Soluble proteome of Arabidopsis thaliana Col-0 rosette leaves (1 to 205 of 3284)

Rosettes of 21-day-old Col-0 Arabidopsis thaliana plants were harvested at dawn and ground. Pools of ten rosettes were lysed in a buffer containing the non-ionic detergent NP-40. After debris was removed at low speed, the extract was spun at 10,000 g, and the supernatant was taken as the soluble fraction and analysed by label-free mass spectrometry. The study used this fractionation to ask whether hybrids hold more of their proteins in soluble, non-aggregated form.

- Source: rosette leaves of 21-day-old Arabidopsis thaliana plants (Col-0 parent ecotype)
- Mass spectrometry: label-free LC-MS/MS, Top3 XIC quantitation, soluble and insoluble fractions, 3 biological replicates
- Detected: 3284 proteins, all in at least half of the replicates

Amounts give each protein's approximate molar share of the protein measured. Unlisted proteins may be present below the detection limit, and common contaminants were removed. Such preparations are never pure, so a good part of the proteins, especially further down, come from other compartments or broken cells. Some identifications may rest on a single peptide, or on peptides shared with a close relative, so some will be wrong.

rbcL (Ribulose bisphosphate carboxylase large chain): 410000 ppm, known location: plastid and chloroplast; RBCS-1A (Ribulose bisphosphate carboxylase small subunit 1A, chloroplastic): 28000 ppm, known location: plastid and chloroplast; atpB (ATP synthase subunit beta, chloroplastic): 23000 ppm, known location: plastid and chloroplast; RCA (Ribulose bisphosphate carboxylase/oxygenase activase, chloroplastic): 19000 ppm, known location: plastid and chloroplast; atpA (ATP synthase subunit alpha, chloroplastic): 12000 ppm, known location: plastid and chloroplast; TKL-1 (Transketolase-1, chloroplastic): 11000 ppm, known location: plastid and chloroplast; BCA1 (Beta carbonic anhydrase 1, chloroplastic): 9300 ppm, known location: plastid and chloroplast; RBCS-2B (Ribulose bisphosphate carboxylase small subunit 2B, chloroplastic): 9100 ppm, known location: plastid and chloroplast; A1 (Elongation factor 1-alpha 1): 8700 ppm, known location: cytoplasm; PSBQ1 (Oxygen-evolving enhancer protein 3-1, chloroplastic): 6200 ppm, known location: plastid and chloroplast; FBA2 (Fructose-bisphosphate aldolase 2, chloroplastic): 5800 ppm, known location: plastid and chloroplast; PSAN (Photosystem I reaction center subunit N, chloroplastic): 5400 ppm, known location: plastid and chloroplast; PSBQ2 (Oxygen-evolving enhancer protein 3-2, chloroplastic): 5200 ppm, known location: plastid and chloroplast; PGK1 (Phosphoglycerate kinase 1, chloroplastic): 4900 ppm, known location: plastid and chloroplast; petA (Cytochrome f): 4900 ppm, known location: plastid and chloroplast; GAPB (Glyceraldehyde-3-phosphate dehydrogenase GAPB, chloroplastic): 4800 ppm, known location: plastid and chloroplast; CSP41B (Chloroplast stem-loop binding protein of 41 kDa b, chloroplastic): 4400 ppm, known location: plastid and chloroplast; LHCB5 (Chlorophyll a-b binding protein CP26, chloroplastic): 4400 ppm, known location: plastid and chloroplast; At1g32060 (Phosphoribulokinase, chloroplastic): 4400 ppm, known location: plastid and chloroplast; PSAF (Photosystem I reaction center subunit III, chloroplastic): 4300 ppm, known location: plastid and chloroplast; PSBP1 (Oxygen-evolving enhancer protein 2-1, chloroplastic): 4200 ppm, known location: plastid and chloroplast; LHCA3 (Photosystem I chlorophyll a/b-binding protein 3-1, chloroplastic): 4000 ppm, known location: plastid and chloroplast; LOS1 (Elongation factor 2): 4000 ppm, known location: cytoplasm; TGG1 (Myrosinase 1): 4000 ppm, known location: vacuole; psbH (Photosystem II reaction center protein H): 3900 ppm, known location: plastid and chloroplast; ATPC1 (ATP synthase gamma chain 1, chloroplastic): 3900 ppm, known location: plastid and chloroplast; PSBO1 (Oxygen-evolving enhancer protein 1-1, chloroplastic): 3900 ppm, known location: plastid and chloroplast; SHM1 (Serine hydroxymethyltransferase 1, mitochondrial): 3800 ppm, known location: mitochondrion and cytoplasm; atpF (ATP synthase subunit b, chloroplastic): 3700 ppm, known location: plastid and chloroplast; BCA2 (Beta carbonic anhydrase 2, chloroplastic): 3600 ppm, known location: plastid and chloroplast.
RPL12A (Large ribosomal subunit protein bL12cz): 3500 ppm, known location: plastid and chloroplast; psbC (Photosystem II CP43 reaction center protein): 3400 ppm, known location: plastid and chloroplast; GLU1 (Ferredoxin-dependent glutamate synthase 1, chloroplastic/mitochondrial): 3400 ppm, known location: plastid and chloroplast; psaC (Photosystem I iron-sulfur center): 3300 ppm, known location: plastid and chloroplast; psbB (Photosystem II CP47 reaction center protein): 3300 ppm, known location: plastid and chloroplast; petC (Cytochrome b6-f complex iron-sulfur subunit, chloroplastic): 3100 ppm, known location: plastid and chloroplast; CPN60A1 (Chaperonin 60 subunit alpha 1, chloroplastic): 3000 ppm, known location: plastid and chloroplast; ATPD (ATP synthase subunit delta, chloroplastic): 3000 ppm, known location: plastid and chloroplast; CPN20 (20 kDa chaperonin, chloroplastic): 2900 ppm, known location: plastid and chloroplast; GDCST (Aminomethyltransferase, mitochondrial): 2800 ppm, known location: mitochondrion; FBA1 (Fructose-bisphosphate aldolase 1, chloroplastic): 2700 ppm, known location: plastid and chloroplast; At3g55800 (Sedoheptulose-1,7-bisphosphatase, chloroplastic): 2700 ppm, known location: plastid and chloroplast; PSAL (Photosystem I reaction center subunit XI, chloroplastic): 2600 ppm, known location: plastid and chloroplast; RBCS-1B (Ribulose bisphosphate carboxylase small subunit 1B, chloroplastic): 2600 ppm, known location: plastid and chloroplast; MS1 (5-methyltetrahydropteroyltriglutamate--homocysteine methyltransferase 1): 2500 ppm, known location: cytoplasm and cytosol; psaA (Photosystem I P700 chlorophyll a apoprotein A1): 2500 ppm, known location: plastid and chloroplast; DRT112 (Plastocyanin major isoform, chloroplastic): 2200 ppm, known location: plastid and chloroplast; LOX2 (Lipoxygenase 2, chloroplastic): 2200 ppm, known location: plastid and chloroplast; CTIMC (Triosephosphate isomerase, cytosolic): 2200 ppm, known location: cytoplasm and mitochondrion; CSP41A (Chloroplast stem-loop binding protein of 41 kDa a, chloroplastic): 2200 ppm, known location: plastid and chloroplast; GGAT1 (Glutamate--glyoxylate aminotransferase 1): 2100 ppm, known location: peroxisome; CFBP1 (Fructose-1,6-bisphosphatase 1, chloroplastic): 2000 ppm, known location: plastid and chloroplast; At5g08680 (ATP synthase subunit beta-3, mitochondrial): 2000 ppm, known location: mitochondrion; LHCB4.1 (Chlorophyll a-b binding protein CP29.1, chloroplastic): 1900 ppm, known location: plastid and chloroplast; HPR (Glycerate dehydrogenase HPR, peroxisomal): 1900 ppm, known location: peroxisome; GLN2 (Glutamine synthetase, chloroplastic/mitochondrial): 1800 ppm, known location: plastid and chloroplast; PSBS (Photosystem II 22 kDa protein, chloroplastic): 1800 ppm, known location: plastid and chloroplast; PSBR (Photosystem II 10 kDa polypeptide, chloroplastic): 1800 ppm, known location: plastid and chloroplast; GLO1 (Glycolate oxidase 1): 1800 ppm, known location: peroxisome; RPL23A (Large ribosomal subunit protein uL14x/uL14z/uL14y): 1800 ppm.
CYP20-3 (Peptidyl-prolyl cis-trans isomerase CYP20-3, chloroplastic): 1800 ppm, known location: plastid and chloroplast; ENO2 (Bifunctional enolase 2/transcriptional activator): 1800 ppm, known location: cytoplasm and cytosol; LTP1 (Non-specific lipid-transfer protein 1): 1700 ppm, known location: secreted and cell wall; PRXQ (Peroxiredoxin Q, chloroplastic): 1700 ppm, known location: plastid and chloroplast; FBA8 (Fructose-bisphosphate aldolase 8, cytosolic): 1700 ppm, known location: cytoplasm and cytosol; APX1 (L-ascorbate peroxidase 1, cytosolic): 1700 ppm, known location: cytoplasm; LFNR1 (Ferredoxin--NADP reductase, leaf isozyme 1, chloroplastic): 1700 ppm, known location: plastid and chloroplast; TUFA (Elongation factor Tu, chloroplastic): 1700 ppm, known location: plastid and chloroplast; psaB (Photosystem I P700 chlorophyll a apoprotein A2): 1600 ppm, known location: plastid and chloroplast; THI1 (Thiamine thiazole synthase, chloroplastic): 1600 ppm, known location: plastid and chloroplast; PTAC16 (Protein PLASTID TRANSCRIPTIONALLY ACTIVE 16, chloroplastic): 1500 ppm, known location: plastid and chloroplast; psbE (Cytochrome b559 subunit alpha): 1500 ppm, known location: plastid and chloroplast; VHA-A (V-type proton ATPase catalytic subunit A): 1400 ppm, known location: vacuole; psbD (Photosystem II D2 protein): 1400 ppm, known location: plastid and chloroplast; GSTF9 (Glutathione S-transferase F9): 1400 ppm, known location: cytoplasm and cytosol; LHCA1 (Chlorophyll a-b binding protein 6, chloroplastic): 1400 ppm, known location: plastid and chloroplast; psbA (Photosystem II protein D1): 1400 ppm, known location: plastid and chloroplast; RPL23AA (Large ribosomal subunit protein uL23z): 1300 ppm; TGG2 (Myrosinase 2): 1300 ppm; GLDP1 (Glycine dehydrogenase (decarboxylating) 1, mitochondrial): 1300 ppm, known location: mitochondrion; RPS8A (Small ribosomal subunit protein eS8z): 1300 ppm; AGT1 (Serine--glyoxylate aminotransferase): 1300 ppm, known location: peroxisome; CP29B (RNA-binding protein CP29B, chloroplastic): 1200 ppm, known location: plastid and chloroplast; TIM (Triosephosphate isomerase, chloroplastic): 1200 ppm, known location: plastid and chloroplast; PSAG (Photosystem I reaction center subunit V, chloroplastic): 1200 ppm, known location: plastid and chloroplast; At2g37660 (Uncharacterized protein At2g37660, chloroplastic): 1200 ppm, known location: plastid and chloroplast; At1g03680 (Thioredoxin M1, chloroplastic): 1200 ppm, known location: plastid and chloroplast; PSBT (Photosystem II 5 kDa protein, chloroplastic): 1200 ppm, known location: plastid and chloroplast; PMDH2 (Malate dehydrogenase 2, peroxisomal): 1200 ppm, known location: peroxisome; HEMC (Porphobilinogen deaminase, chloroplastic): 1200 ppm, known location: plastid and chloroplast.
RPS18A (Small ribosomal subunit protein uS13z/uS13y/uS13x): 1100 ppm, known location: cytoplasm; PPA6 (Soluble inorganic pyrophosphatase 6, chloroplastic): 1100 ppm, known location: plastid and chloroplast; At2g20420 (Succinate--CoA ligase [ADP-forming] subunit beta, mitochondrial): 1100 ppm, known location: mitochondrion; TL29 (Thylakoid lumenal 29 kDa protein, chloroplastic): 1100 ppm, known location: plastid and chloroplast; rps5 (Small ribosomal subunit protein uS5c): 1100 ppm, known location: plastid and chloroplast; AAC1 (ADP,ATP carrier protein 1, mitochondrial): 1100 ppm, known location: mitochondrion; PSBO2 (Oxygen-evolving enhancer protein 1-2, chloroplastic): 1100 ppm, known location: plastid and chloroplast; CPEFG (Elongation factor G, chloroplastic): 1100 ppm, known location: plastid and chloroplast; CAT2 (Catalase-2): 1100 ppm, known location: cytoplasm and cytosol; CYP28 (Peptidyl-prolyl cis-trans isomerase CYP28, chloroplastic): 1100 ppm, known location: plastid and chloroplast; ANN1 (Annexin D1): 1100 ppm, known location: cytoplasm and cytosol; PSAE1 (Photosystem I reaction center subunit IV A, chloroplastic): 1100 ppm, known location: plastid and chloroplast; ESM1 (GDSL esterase/lipase ESM1): 1100 ppm, known location: secreted; GLP1 (Germin-like protein subfamily 3 member 1): 1000 ppm, known location: secreted and extracellular space; LHCA4 (Chlorophyll a-b binding protein 4, chloroplastic): 1000 ppm, known location: plastid and chloroplast; GSTU20 (Glutathione S-transferase U20): 990 ppm, known location: nucleus and cytoplasm; RPS1 (Small ribosomal subunit protein bS1c): 990 ppm, known location: plastid and chloroplast; RPL5 (Large ribosomal subunit protein uL5c): 980 ppm, known location: plastid and chloroplast; CURT1A (Protein CURVATURE THYLAKOID 1A, chloroplastic): 980 ppm, known location: plastid and chloroplast; LFNR2 (Ferredoxin--NADP reductase, leaf isozyme 2, chloroplastic): 980 ppm, known location: plastid and chloroplast; CAS (Calcium sensing receptor, chloroplastic): 970 ppm, known location: plastid and chloroplast; At3g58610 (Ketol-acid reductoisomerase, chloroplastic): 970 ppm, known location: plastid and chloroplast; CLPC1 (Chaperone protein ClpC1, chloroplastic): 960 ppm, known location: plastid and chloroplast; PPC2 (Phosphoenolpyruvate carboxylase 2): 930 ppm, known location: cytoplasm; LHCA2 (Photosystem I chlorophyll a/b-binding protein 2, chloroplastic): 930 ppm, known location: plastid and chloroplast; CHLP (Geranylgeranyl diphosphate reductase, chloroplastic): 930 ppm, known location: plastid and chloroplast; LTP6 (Non-specific lipid-transfer protein 6): 900 ppm; RPL13B (Large ribosomal subunit protein eL13z): 890 ppm, known location: cytoplasm; RPL11 (Large ribosomal subunit protein uL11c): 880 ppm, known location: plastid and chloroplast; TIG (Trigger factor-like protein TIG, Chloroplastic): 870 ppm, known location: plastid and chloroplast.
atpE (ATP synthase epsilon chain, chloroplastic): 860 ppm, known location: plastid and chloroplast; LHCB2.2 (Chlorophyll a-b binding protein 2.2, chloroplastic): 860 ppm, known location: plastid and chloroplast; TCTP1 (Translationally-controlled tumor protein 1): 840 ppm, known location: cytoplasm and cytosol; MDAR1 (Monodehydroascorbate reductase 1, peroxisomal): 820 ppm, known location: peroxisome; NIR1 (Ferredoxin--nitrite reductase, chloroplastic): 820 ppm, known location: plastid and chloroplast; PAP26 (Bifunctional purple acid phosphatase 26): 820 ppm, known location: vacuole; GLO2 (Glycolate oxidase 2): 810 ppm, known location: peroxisome; RPI3 (Probable ribose-5-phosphate isomerase 3, chloroplastic): 810 ppm, known location: plastid and chloroplast; HSP90-5 (Heat shock protein 90-5, chloroplastic): 800 ppm, known location: plastid and chloroplast; PGK3 (Phosphoglycerate kinase 3, cytosolic): 800 ppm, known location: cytoplasm; MDH1 (Malate dehydrogenase 1, cytoplasmic): 790 ppm, known location: cytoplasm; FBA5 (Fructose-bisphosphate aldolase 5, cytosolic): 790 ppm, known location: cytoplasm and cytosol; GAPC2 (Glyceraldehyde-3-phosphate dehydrogenase GAPC2, cytosolic): 790 ppm, known location: cytoplasm and nucleus; NDK1 (Nucleoside diphosphate kinase 1): 780 ppm, known location: peroxisome and nucleus; RIDA (Reactive Intermediate Deaminase A, chloroplastic): 780 ppm, known location: plastid and chloroplast; PRXIIE (Peroxiredoxin-2E, chloroplastic): 770 ppm, known location: plastid and chloroplast; CHLI1 (Magnesium-chelatase subunit ChlI-1, chloroplastic): 760 ppm, known location: plastid and chloroplast; FTSH2 (ATP-dependent zinc metalloprotease FTSH 2, chloroplastic): 750 ppm, known location: plastid and chloroplast; RPL4 (Large ribosomal subunit protein uL4c): 750 ppm, known location: plastid and chloroplast; RBG7 (Glycine-rich RNA-binding protein 7): 740 ppm, known location: cytoplasm and nucleus; CICDH (Cytosolic isocitrate dehydrogenase [NADP]): 730 ppm, known location: cytoplasm and cytosol; SAHH1 (Adenosylhomocysteinase 1): 730 ppm; RPSaA (Small ribosomal subunit protein uS2z): 730 ppm, known location: cytoplasm; RPS9B (Small ribosomal subunit protein uS4z): 730 ppm; CPX1 (Coproporphyrinogen-III oxidase 1, chloroplastic): 730 ppm, known location: plastid and chloroplast; ASP5 (Aspartate aminotransferase, chloroplastic): 710 ppm, known location: plastid and chloroplast; At3g15360 (Thioredoxin M4, chloroplastic): 710 ppm, known location: plastid and chloroplast; CYP19-1 (Peptidyl-prolyl cis-trans isomerase CYP19-1): 700 ppm, known location: cytoplasm; RPL15 (Large ribosomal subunit protein uL15c): 700 ppm, known location: plastid and chloroplast; RPL9 (Large ribosomal subunit protein bL9c): 690 ppm, known location: plastid and chloroplast.
TRX3 (Thioredoxin H3): 690 ppm, known location: cytoplasm; HSP70-1 (Heat shock 70 kDa protein 1): 680 ppm, known location: cytoplasm and cytosol; TIC110 (Protein TIC110, chloroplastic): 680 ppm, known location: plastid and chloroplast; CP12-2 (Calvin cycle protein CP12-2, chloroplastic): 680 ppm, known location: plastid and chloroplast; RPL7B (Large ribosomal subunit protein uL30y): 680 ppm; PGLP1B (Phosphoglycolate phosphatase 1B, chloroplastic): 680 ppm, known location: plastid and chloroplast; RPL24 (Large ribosomal subunit protein uL24c): 670 ppm, known location: plastid and chloroplast; LHCB4.2 (Chlorophyll a-b binding protein CP29.2, chloroplastic): 670 ppm, known location: plastid and chloroplast; SHM4 (Serine hydroxymethyltransferase 4): 660 ppm, known location: cytoplasm; RPL10 (Large ribosomal subunit protein uL10c): 660 ppm, known location: plastid and chloroplast; PURA (Adenylosuccinate synthetase, chloroplastic): 660 ppm, known location: plastid and chloroplast; THF1 (Protein THYLAKOID FORMATION 1, chloroplastic): 660 ppm, known location: plastid and chloroplast; OASA1 (Cysteine synthase 1): 660 ppm, known location: cytoplasm; At1g57720 (Probable elongation factor 1-gamma 2): 660 ppm; STR4 (Rhodanese-like domain-containing protein 4, chloroplastic): 650 ppm, known location: plastid and chloroplast; RPS20 (Small ribosomal subunit protein bS20c): 650 ppm, known location: plastid and chloroplast; OASB (Cysteine synthase, chloroplastic/chromoplastic): 650 ppm, known location: plastid and chloroplast; METK3 (S-adenosylmethionine synthase 3): 640 ppm, known location: cytoplasm; AOR (NADPH-dependent alkenal/one oxidoreductase, chloroplastic): 640 ppm, known location: plastid and chloroplast; RPL1 (Large ribosomal subunit protein uL1c): 640 ppm, known location: plastid and chloroplast; TRXM2 (Thioredoxin M2, chloroplastic): 640 ppm, known location: plastid and chloroplast; ACBP6 (Acyl-CoA-binding domain-containing protein 6): 630 ppm, known location: cytoplasm and cell membrane; CP31A (31 kDa ribonucleoprotein, chloroplastic): 630 ppm, known location: plastid and chloroplast; CHLM (Magnesium protoporphyrin IX methyltransferase, chloroplastic): 630 ppm, known location: plastid and chloroplast; rps7-A (Small ribosomal subunit protein uS7cz/uS7cy): 610 ppm, known location: plastid and chloroplast; GRF1 (14-3-3-like protein GF14 chi): 600 ppm, known location: nucleus and cytoplasm; CP12-1 (Calvin cycle protein CP12-1, chloroplastic): 600 ppm, known location: plastid and chloroplast; MDAR5 (Monodehydroascorbate reductase, chloroplastic/mitochondrial): 600 ppm, known location: plastid and chloroplast; At1g29670 (GDSL esterase/lipase At1g29670): 600 ppm, known location: secreted; GAPA1 (Glyceraldehyde-3-phosphate dehydrogenase GAPA1, chloroplastic): 590 ppm, known location: plastid and chloroplast.
PAP6 (Plastid-lipid-associated protein 6, chloroplastic): 590 ppm, known location: plastid and chloroplast; rps3 (Small ribosomal subunit protein uS3c): 590 ppm, known location: plastid and chloroplast; CAT3 (Catalase-3): 590 ppm, known location: peroxisome; RPL6 (Large ribosomal subunit protein uL6c): 590 ppm, known location: plastid and chloroplast; GLX1 (Lactoylglutathione lyase GLX1): 580 ppm; RGGC (RGG repeats nuclear RNA binding protein C): 580 ppm, known location: nucleus and cytoplasm; RPL15A (Large ribosomal subunit protein eL15z): 580 ppm; PCAP1 (Plasma membrane-associated cation-binding protein 1): 570 ppm, known location: cell membrane and cytoplasm; GSTU19 (Glutathione S-transferase U19): 570 ppm, known location: cytoplasm and cytosol; rpl2-A (Large ribosomal subunit protein uL2cz/uL2cy): 570 ppm, known location: plastid and chloroplast; NIT1 (Nitrilase 1): 550 ppm; HSP70-6 (Heat shock 70 kDa protein 6, chloroplastic): 550 ppm, known location: plastid and chloroplast; RPL28A (Large ribosomal subunit protein eL28z): 550 ppm, known location: cytoplasm and nucleus; HEME2 (Uroporphyrinogen decarboxylase 2, chloroplastic): 550 ppm, known location: plastid and chloroplast; GSTF8 (Glutathione S-transferase F8, chloroplastic): 550 ppm, known location: plastid and chloroplast; MET1 (Protein MET1, chloroplastic): 540 ppm, known location: plastid and chloroplast; APS1 (Glucose-1-phosphate adenylyltransferase small subunit, chloroplastic): 540 ppm, known location: plastid and chloroplast; RPL13 (Large ribosomal subunit protein uL13c): 540 ppm, known location: plastid and chloroplast; ENODL2 (Early nodulin-like protein 2): 530 ppm, known location: cell membrane; METK4 (S-adenosylmethionine synthase 4): 530 ppm, known location: cytoplasm; GLYK (D-glycerate 3-kinase, chloroplastic): 520 ppm, known location: plastid and chloroplast; At1g53240 (Malate dehydrogenase 1, mitochondrial): 520 ppm, known location: mitochondrion; CP29A (29 kDa ribonucleoprotein, chloroplastic): 520 ppm, known location: plastid and chloroplast; At3g47520 (Malate dehydrogenase, chloroplastic): 520 ppm, known location: plastid and chloroplast; RPL27 (Large ribosomal subunit protein bL27c): 510 ppm, known location: plastid and chloroplast.

Rubisco and other stromal Calvin-cycle enzymes lead this fraction, together with chloroplast ATP synthase. Many thylakoid photosystem subunits are also present in the supernatant, because the detergent solubilises membranes; 'soluble' here means not pelleted at 10,000 g rather than free in the stroma or cytosol.